## UCHL5 Ubiquitin carboxyl-terminal hydrolase isozyme L5 in Bos taurus [Q9XSJ0]

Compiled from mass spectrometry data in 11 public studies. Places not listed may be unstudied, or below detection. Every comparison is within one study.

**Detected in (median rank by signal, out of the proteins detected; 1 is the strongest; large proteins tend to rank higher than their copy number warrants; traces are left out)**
submandibular gland; #710 of 3100 (1 study)
granulosa cells; #1300 of 4100 (1 study)
myoblasts; #1500 of 4800 (1 study)
arcuate nucleus; #1600 of 4300 (1 study)
anterior pituitary; #1600 of 3800 (1 study)
rumen epithelium; #1600 of 3000 (1 study)
testis; #1900 of 4400 (1 study)
sperm; #1600 of 2500 (1 study)
MDBK cells; #1800 of 3100 (1 study)
MDBK cells (Bos taurus with Caprine alphaherpesvirus 1); #1900 of 3100 (1 study)
kidney; #2500 of 5200 (1 study)

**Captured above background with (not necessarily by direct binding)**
anti-alpha4s pull-down vs OX8 control antibody pull-down, in immunoprecipitates from bovine testis: 4.8× (n=4)